## Transcriptional regulator LsrR (lsrR) in Escherichia coli

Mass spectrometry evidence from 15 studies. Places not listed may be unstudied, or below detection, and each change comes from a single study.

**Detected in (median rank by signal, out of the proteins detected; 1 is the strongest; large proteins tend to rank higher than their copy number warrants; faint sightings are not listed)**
• biofilm	#1100 of 2400 (1 study)
• cultured cells	#1200 of 2500 (13 studies, middle half 1100 to 1400)
• cultured cells (Escherichia coli with Escherichia virus T7)	#1700 of 2700 (1 study)

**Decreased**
• lon E240K suppressor vs rnpA49 parent, both at 30 C, in Escherichia coli K-12 MG1655 cultures: 1.6× (n=2)
• lon E240K suppressor vs rnpA49 parent, both at 40 C, in Escherichia coli K-12 MG1655 cultures: 1.5× (n=2)
• 5x rnpA49 amplification vs rnpA49 parent, both at 40 C, in Escherichia coli K-12 MG1655 cultures: 1.3× (n=2)